Felis catus GFM1, Elongation factor G, mitochondrial

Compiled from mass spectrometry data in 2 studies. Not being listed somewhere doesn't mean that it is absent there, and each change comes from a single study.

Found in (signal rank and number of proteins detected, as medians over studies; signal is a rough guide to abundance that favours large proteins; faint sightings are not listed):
* renal cortex: rank 670 of 2600 (1 study)
* renal medulla: rank 1100 of 2400 (1 study)
* oocytes: rank 1300 of 3200 (1 study)